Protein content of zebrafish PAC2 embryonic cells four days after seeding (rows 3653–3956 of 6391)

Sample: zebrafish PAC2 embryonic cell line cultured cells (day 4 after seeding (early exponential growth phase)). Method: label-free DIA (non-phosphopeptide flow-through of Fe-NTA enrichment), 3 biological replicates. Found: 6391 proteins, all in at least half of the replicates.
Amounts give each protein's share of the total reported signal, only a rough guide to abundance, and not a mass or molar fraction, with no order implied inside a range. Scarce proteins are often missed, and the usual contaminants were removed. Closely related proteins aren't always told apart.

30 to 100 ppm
gene_name,description
A0A8M2BL86,
A0A8M3AWR6,
A0A8M3B5K4,
A0A8M3B6Y7,
A0A8M6YY36,
A0A8M6Z0P5,
A0A8M6Z2E9,
A0A8M6Z3X0,
A0A8M9NZA4,
A0A8M9P048,
A0A8M9P4Q6,
A0A8M9PLP7,
A0A8M9PTT3,
A0A8M9Q122,
A0A8M9QAR3,
A0A8M9QB73,
A0A8M9QJE9,
A0A8M9QL68,
abi1b,Zgc:153534
ache,Acetylcholinesterase
acsl4b,long-chain-fatty-acid--CoA ligase
actr6,Actin-related protein 6
adam10a,Disintegrin and metalloproteinase domain-containing protein 10
adam8b,ADAM metallopeptidase domain 8b
adarb1b,Double-stranded RNA-specific editase 1 isoform X1
afg1la,AFG1-like ATPase a
akt3b,non-specific serine/threonine protein kinase
aldh3a2a,Aldehyde dehydrogenase
ammecr1,AMME syndrome candidate gene 1 protein
arfgap1,ADP-ribosylation factor GTPase-activating protein 1
arfgef2,ADP-ribosylation factor guanine nucleotide-exchange factor 2 (brefeldin A-inhibited)
arsh,Arylsulfatase D isoform X1
ascc2,Activating signal cointegrator 1 complex subunit 2
atp2b2,Calcium-transporting ATPase
atp7a,P-type Cu(+) transporter
atpaf1,ATP synthase mitochondrial F1 complex assembly factor 1
atpaf2,ATP synthase mitochondrial F1 complex assembly factor 2
bco1,"Beta,beta-carotene 15,15'-dioxygenase"
bphl,Biphenyl hydrolase like
c18h3orf33,C18h3orf33 homolog (H. sapiens)
c1galt1lb,Glycoprotein-N-acetylgalactosamine 3-beta-galactosyltransferase 1-B
camlg,Guided entry of tail-anchored proteins factor
camsap1b,Calmodulin-regulated spectrin-associated protein 1-B
caska,Peripheral plasma membrane protein CASK
caskb,Peripheral plasma membrane protein CASK
cdc45,CDC45 cell division cycle 45 homolog (S. cerevisiae)
cdh11,"Cadherin 11, osteoblast"
chchd6b,Coiled-coil-helix-coiled-coil-helix domain containing 6b
chd2,Chromodomain-helicase-DNA-binding protein 2
chd9,Chromodomain helicase DNA-binding protein 9
cherp,SR-related CTD associated factor 6
cmtm3,CKLF-like MARVEL transmembrane domain-containing 3
cmtm6,CKLF-like MARVEL transmembrane domain-containing 6
cnot8,poly(A)-specific ribonuclease
coasy,Bifunctional coenzyme A synthase
cpsf2,Cleavage and polyadenylation specificity factor subunit 2
crot,Peroxisomal carnitine O-octanoyltransferase
csnk2a1,non-specific serine/threonine protein kinase
cwc15,Protein CWC15 homolog
cyldl,Ubiquitin carboxyl-terminal hydrolase CYLD
dab1a,DAB adaptor protein 1a
ddx52,ATP-dependent RNA helicase
decr2,"Peroxisomal 2,4-dienoyl-CoA reductase [(3E)-enoyl-CoA-producing]"
dennd10,DENN domain-containing protein 10
dhrs7,Dehydrogenase/reductase (SDR family) member 7
diaph2,Protein diaphanous homolog 2
dmxl2,DmX-like protein 2
dnajb5,DnaJ heat shock protein family (Hsp40) member B5
dpagt1,UDP-N-acetylglucosamine--dolichyl-phosphate N-acetylglucosaminephosphotransferase
dscc1,Sister chromatid cohesion protein DCC1
dus1l,tRNA-dihydrouridine(16/17) synthase [NAD(P)(+)]-like
dynlt3,Dynein light chain Tctex-type 1
dysf,Dysferlin
eci2,Enoyl-CoA delta isomerase 2 isoform X1
efl1,Elongation factor-like 1
eif1axb,Eukaryotic translation initiation factor 4C
eif4ba,Eukaryotic translation initiation factor 4B
entpd6,nucleoside diphosphate phosphatase
erbb2,Receptor protein-tyrosine kinase
erlec1,Endoplasmic reticulum lectin
exoc3,Exocyst complex component 3
F1QEM7,Zgc:64189
f3a,Tissue factor
fam49bb,Family with sequence similarity 49 member Bb
fastk,Fas-activated serine/threonine kinase
fbxw11b,F-box and WD repeat domain-containing 11-B
fhip2a,Family with sequence similarity 160 member B1
fhl2a,Four and a half LIM domains 2a
fkbpl,FK506-binding protein-like
frmd8,FERM domain-containing protein 8
fuca1.2,Alpha-L-fucosidase
fut8a,"Alpha-(1,6)-fucosyltransferase"
gaa2,Lysosomal alpha-glucosidase isoform X3
gab1,GRB2-associated-binding protein 1 isoform X1
glb1,Beta-galactosidase
gli2b,GLI-Kruppel family member 2b
golph3b,Golgi phosphoprotein 3
gpatch11,G patch domain-containing protein 11
gpc5c,Glypican-5 isoform X1
gpsm1b,AGS3
grm6a,"Glutamate receptor, metabotropic 6a isoform X1"
grpel1,GrpE protein homolog
gsto2,Glutathione S-transferase omega
gtpbp10,GTP-binding protein 10
guk1a,Guanylate kinase
hace1,E3 ubiquitin-protein ligase HACE1
hdac6,Protein deacetylase HDAC6
hexim1,Protein HEXIM1
hgsnat,Heparan-alpha-glucosaminide N-acetyltransferase isoform X2
hpf1,Histone PARylation factor 1
ifih1,RNA helicase
imp3,U3 small nucleolar ribonucleoprotein protein IMP3
ints1,Integrator complex subunit 1
iqsec1b,IQ motif and SEC7 domain-containing protein 1 isoform X7
irf2bp2b,Interferon regulatory factor 2-binding protein 2-B
itchb,E3 ubiquitin-protein ligase
itpr2,"Inositol 1,4,5-trisphosphate receptor"
itprip,"Inositol 1,4,5-trisphosphate receptor-interacting protein"
jpt2,Jupiter microtubule associated homolog 2
junba,"JunB proto-oncogene, AP-1 transcription factor subunit a isoform X1"
kif13ba,Kinesin-like protein KIF13B isoform X1
kif3a,Kinesin-like protein
kpna6,Importin subunit alpha
lacc1,Purine nucleoside phosphorylase LACC1
larp4aa,La ribonucleoprotein 4Aa
lman2la,"Lectin, mannose-binding 2-like a"
LOC100330084,Protein rapunzel-like
LOC103911589,Uncharacterized LOC103911589
lsm14aa,LSM14A mRNA processing body assembly factor a isoform X2
lxn,Latexin isoform X5
m6pr,Cation-dependent mannose-6-phosphate receptor
macrod1,ADP-ribose glycohydrolase MACROD1
man2a2,Alpha-mannosidase
manf,Mesencephalic astrocyte-derived neurotrophic factor precursor
mapkapk2a,non-specific serine/threonine protein kinase
marcksl1a,MARCKS-related protein 1-A
meis1b,Homeobox protein Meis1b
mgst1.2,Microsomal glutathione S-transferase 1
morc2,ATPase MORC2
mphosph10,U3 small nucleolar ribonucleoprotein protein MPP10
mroh1,Maestro heat-like repeat family member 1
mrpl1,Large ribosomal subunit protein uL1m
mrpl12,Large ribosomal subunit protein bL12m
mrpl45,Large ribosomal subunit protein mL45
mrps35,Small ribosomal subunit protein mS35
msi2b,RNA-binding protein Musashi homolog 2
mta3,Metastasis-associated protein MTA3 isoform X2
mtdha,Metadherin a
mtfmt,"Methionyl-tRNA formyltransferase, mitochondrial"
mthfr,Methylenetetrahydrofolate reductase (NADPH)
myzap,Myocardial zonula adherens protein isoform X2
nacc1a,"Nucleus accumbens associated 1, BEN and BTB (POZ) domain containing a"
nampt2,Nicotinamide phosphoribosyltransferase
nat8l2,N-acetyltransferase 8-like 2
naxd,ATP-dependent (S)-NAD(P)H-hydrate dehydratase
ncor2,Nuclear receptor corepressor 2
ndrg3a,Protein NDRG2
ndufa4a,Cytochrome c oxidase subunit NDUFA4
ndufs8a,"NADH dehydrogenase [ubiquinone] iron-sulfur protein 8, mitochondrial"
nedd4a,E3 ubiquitin-protein ligase
nelfb,Cobra1 protein
ngly1,Peptide-N(4)-(N-acetyl-beta-glucosaminyl)asparagine amidase
nipbla,Nipped-B-like protein A
nipsnap3a,Nipsnap homolog 3A (C. elegans)
nol7,Nucleolar protein 7
nol8,Nucleolar protein 8
nol9,Polynucleotide 5'-hydroxyl-kinase NOL9
nr2f2,COUP transcription factor 2
nrp1b,Neuropilin
nsmaf,Neutral sphingomyelinase (N-SMase) activation-associated factor
nsun5,28S rRNA (Cytosine-C(5))-methyltransferase isoform X2
nudt21,Cleavage and polyadenylation specificity factor subunit 5
numb,Protein numb homolog isoform X2
nup62l,Nuclear pore glycoprotein p62
odr4,Protein odr-4 homolog
olfml3a,Olfactomedin-like protein 3A
orc5,Origin recognition complex subunit 5
p3h1,procollagen-proline 3-dioxygenase
p3h3,procollagen-proline 3-dioxygenase
pafah1b2,Platelet-activating factor acetylhydrolase IB subunit alpha2
paox1,Amine oxidase
parn,Poly(A)-specific ribonuclease PARN
pcdh1gb2,Protocadherin cluster 1 gamma 5
pcdh7b,Protocadherin-7b
pea15,Astrocytic phosphoprotein PEA-15
pecr,Peroxisomal trans-2-enoyl-CoA reductase
pgs1,CDP-diacylglycerol--glycerol-3-phosphate 3-phosphatidyltransferase
phf2,Lysine-specific demethylase phf2
pias2,E3 SUMO-protein ligase PIAS2 isoform X1
pigo,"GPI ethanolamine phosphate transferase 3, catalytic subunit"
pik3cb,"phosphatidylinositol-4,5-bisphosphate 3-kinase"
pin4,Peptidyl-prolyl cis-trans isomerase NIMA-interacting 4
pknox1.2,Homeobox protein PKNOX1
plcb3,"1-phosphatidylinositol 4,5-bisphosphate phosphodiesterase"
plcg1,"1-phosphatidylinositol 4,5-bisphosphate phosphodiesterase gamma"
pld2,Phospholipase
plpp5,Phosphatidic acid phosphatase type 2 domain containing 1B
ppan,Peter pan homolog (Drosophila)
ppt1,Palmitoyl-protein thioesterase 1
prdm2b,PR domain zinc finger protein 2
prps1b,Ribose-phosphate pyrophosphokinase 1
psmd4a,26S proteasome non-ATPase regulatory subunit 4
ptbp3,Polypyrimidine tract-binding protein 1
ptcd1,Pentatricopeptide repeat domain 1
ptena,"Phosphatidylinositol 3,4,5-trisphosphate 3-phosphatase and dual-specificity protein phosphatase PTEN"
ptges,Prostaglandin E synthase
ptgfrna,Prostaglandin F2 receptor inhibitor
ptgr2,Prostaglandin reductase 2
ptprfb,Receptor-type tyrosine-protein phosphatase F
pxnb,Paxillin
rab13,Ras-related protein Rab-13
rab22a,"RAB22A, member RAS oncogene family"
rabl6a,Rab-like protein 6 isoform X2
rad18,RING-type E3 ubiquitin transferase
rad23aa,UV excision repair protein RAD23
rad51,DNA repair protein RAD51 homolog
rap2c,small monomeric GTPase
rassf2a,Ras association domain family member 2a
rb1,Retinoblastoma-associated protein
ric1,Guanine nucleotide exchange factor subunit RIC1
rpz,Protein rapunzel
rragca,Ras-related GTP-binding protein
rsl24d1,Probable ribosome biogenesis protein RLP24
sacs2,Sacsin
scarb2b,Lysosome membrane protein 2 isoform X1
sde2,Splicing regulator SDE2
sdr16c5b,Epidermal retinol dehydrogenase 2
sema6d,Semaphorin-6D isoform X3
sepsecs,O-phosphoseryl-tRNA(Sec) selenium transferase
sh3gl1b,Endophilin-A2
shc1,SHC-transforming protein 1
si:dkey-33c12.4,Si:dkey-33c12.4
sin3b,Paired amphipathic helix protein Sin3b
sirt6,NAD-dependent protein deacylase sirtuin-6
slc33a2,Major facilitator superfamily domain-containing protein 3
slc35b1,Solute carrier family 35 member B1
slc43a3b,Solute carrier family 43 member 3b
slc44a1a,Choline transporter-like protein
slc7a3b,Cationic amino acid transporter 3
smad1,Mothers against decapentaplegic homolog 1
smad3b,Mothers against decapentaplegic homolog
smarcc2,SWI/SNF complex subunit SMARCC2
smarce1,SWI/SNF-related matrix-associated actin-dependent regulator of chromatin subfamily E member 1
sms,Spermine synthase
snrnp27,U4/U6.U5 small nuclear ribonucleoprotein 27 kDa protein
sntb2,Beta-2-syntrophin
snx17,Sorting nexin-17
snx18a,Sorting nexin
snx9b,Sorting nexin
sorbs1,Sorbin and SH3 domain-containing protein 1 isoform X22
spats2,Spermatogenesis-associated serine-rich protein 2
srpx,Sushi repeat-containing protein SRPX isoform X1
srsf4,Serine and arginine-rich-splicing factor 4
srsf6a,Serine and arginine rich splicing factor 6a isoform X1
stam,Signal transducing adaptor molecule (SH3 domain and ITAM motif) 1
stc2a,Stanniocalcin
stim1a,Stromal interaction molecule 1a
ston1,"General transcription factor IIA, 1-like"
stx16,Syntaxin-16
stx18,Syntaxin-18
sybl1,Vesicle-associated membrane protein 7
synj1,Synaptojanin-1
synpo,Synaptopodin
tatdn1,Deoxyribonuclease TATDN1
tbce,Tubulin-specific chaperone E
tfb1m,rRNA adenine N(6)-methyltransferase
tle3a,Transducin-like enhancer protein 3-A isoform 2
tln2a,Talin-2a
tmed5,Transmembrane emp24 domain-containing protein 5 precursor
tmem147,BOS complex subunit TMEM147
tmem223,Transmembrane protein 223
trabd2b,Metalloprotease TIKI2
trim33,E3 ubiquitin-protein ligase TRIM33
trim69,E3 ubiquitin-protein ligase TRIM69 isoform X3
trmt5,tRNA (guanine(37)-N(1))-methyltransferase
u2af2a,Splicing factor U2AF subunit
ube2g2,Ubiquitin-conjugating enzyme E2 G2
ubxn7,UBX domain-containing protein 7
ufsp2,Ufm1-specific protease 2
upf3b,Regulator of nonsense transcripts 3B
veph,Ventricular zone-expressed PH domain-containing protein
vps8,Vacuolar protein sorting-associated protein 8 homolog
vta1,Vacuolar protein sorting-associated protein VTA1 homolog
vwa8,von Willebrand factor A domain-containing protein 8
waplb,Wings apart-like protein homolog
washc5,WASH complex subunit 5
wasla,Actin nucleation-promoting factor WASL
wdr11,WD repeat-containing protein 11
wdr18,WD repeat-containing protein 18
wdr3,WD repeat-containing protein 3
wdr45b,WD repeat domain phosphoinositide-interacting protein 3
xpo4,Exportin-4
ylpm1,YLP motif-containing protein 1
zbedx,Uncharacterized protein LOC569044
zfyve1,Zinc finger FYVE domain-containing protein 1
zfyve21,Zinc finger FYVE domain-containing protein 21
zgc:109951,deoxyguanosine kinase
zgc:153675,Uncharacterized protein isoform X1
zgc:171480,"39S ribosomal protein L55, mitochondrial"
zgc:171857,Zgc:171857 protein
zgc:172106,Uncharacterized protein LOC100136844 precursor
zmym4.2,Uncharacterized protein isoform X2
znf207b,BUB3-interacting and GLEBS motif-containing protein ZNF207b
zyg11,Protein zyg-11 homolog